**ER membrane protein complex subunit 4 (EMC4), Saccharomyces cerevisiae**

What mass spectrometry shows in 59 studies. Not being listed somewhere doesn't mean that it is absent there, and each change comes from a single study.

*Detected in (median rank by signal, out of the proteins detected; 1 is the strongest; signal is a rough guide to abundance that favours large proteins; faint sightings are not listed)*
- cultured cells | no. 1600 of 3600 (46 studies, middle half 1400 to 1900)

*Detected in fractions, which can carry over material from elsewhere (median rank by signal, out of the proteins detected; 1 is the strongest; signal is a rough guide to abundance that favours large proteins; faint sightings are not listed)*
- cultured cells, ER membranes, Elo3 immunoisolation | no. 220 of 2100 (1 study)
- cultured cells, vacuolar membrane | no. 290 of 2600 (1 study)
- cultured cells, ER membranes, Rtn1 immunoisolation | no. 300 of 1600 (1 study)
- cultured cells, 6,000 g pellet | no. 690 of 4000 (1 study)
- cultured cells, mitochondria | no. 660 of 3500 (2 studies, 630 to 700)
- cultured cells, 3,000 g pellet | no. 810 of 3900 (1 study)
- cultured cells, 1,000 g pellet | no. 870 of 3900 (1 study)
- cultured cells, insoluble fraction | no. 830 of 3200 (1 study)
- cultured cells, 12,000 g pellet | no. 920 of 3600 (1 study)

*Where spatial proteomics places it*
- endoplasmic reticulum | yeast cells

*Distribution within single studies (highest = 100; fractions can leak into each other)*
- fractions of cultured cells: ER membranes, Rtn1 immunoisolation 100, carbonate-washed membranes 18, crude membranes 8, whole 3
- fractions of cultured cells: 6,000 g pellet 100, 3,000 g pellet 90, 1,000 g pellet 77, 12,000 g pellet 47, down to 24,000 g pellet 16

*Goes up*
- NatB catalytic subunit (naa20) knockout vs wild type, both in synthetic complete medium at 30 °C, in BY4741 yeast cells: 1.8x (n=4)

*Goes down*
- nitrogen limitation (C/N 50) vs carbon limitation, in Saccharomyces cerevisiae chemostat cultures at dilution rate 0.2 per hour: 1.4x (n=2)
- Zeocin vs untreated, in wild-type cells, in chromatin fraction of alpha-factor G1-arrested Saccharomyces cerevisiae cells: 1.6x (n=3)
- 42 °C for 60 min vs 25 °C, Hsf1-depleted Msn2/4-deleted cells, in Saccharomyces cerevisiae cells: 2x (n=3)
- desiccated and rehydrated soluble fraction vs total lysate, in clarified lysate of Saccharomyces cerevisiae BY4742 cells from log-phase culture: 7.3x (n=3)

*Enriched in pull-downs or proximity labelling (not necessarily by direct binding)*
- HA-PUB1 WT pull-down vs background control pull-down, in anti-HA pull-downs from Saccharomyces cerevisiae cell lysates: 6.7x (n=5)
- BioID2-HA-Emc6 streptavidin pull-down vs BioID2-HA-Sbh1 control, in streptavidin pull-downs from Saccharomyces cerevisiae cells expressing BioID2-HA-tagged proteins and grown with biotin: 17x (n=3)
- TurboID-HA-Emc6 streptavidin pull-down vs TurboID-HA-Sbh1 control, in streptavidin pull-downs from Saccharomyces cerevisiae cells expressing TurboID-HA-tagged proteins and grown with biotin: 34x (n=3)
- TurboID-HA-Emc6 streptavidin pull-down vs TurboID-HA-Sbh1 control, both with ABOLISH, in streptavidin pull-downs from Saccharomyces cerevisiae cells expressing TurboID-HA-tagged proteins with the ABOLISH auxin-inducible degron system for the endogenous biotin ligase, grown with biotin and auxin: 20x (n=3)
- Hsp78-GFP pull-down vs control pull-down, both in rho0 cells, in anti-GFP pull-downs from Saccharomyces cerevisiae rho0 cells lacking mitochondrial DNA grown in galactose medium: 2.1x (n=4)
- ALFA-tagged Lcb1 pull-down vs untagged control pull-down, in anti-ALFA pull-downs from Saccharomyces cerevisiae cells: 5.3x (n=3)

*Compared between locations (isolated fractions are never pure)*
- Elo3-isolated ER membranes vs whole cell lysate, in Saccharomyces cerevisiae cells expressing Elo3 bait grown in SCD complete medium: 34x higher (n=3)
- Rtn1-isolated ER membranes vs whole cell lysate, in Saccharomyces cerevisiae cells expressing Rtn1 bait grown in SCD complete medium: 28x higher (n=3)

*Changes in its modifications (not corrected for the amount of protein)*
- T53 phosphorylation (P53073): nitrogen starvation vs exponential growth, wild type, in Saccharomyces cerevisiae wild-type cells grown in synthetic dextrose complete medium: 1.5x higher (n=6)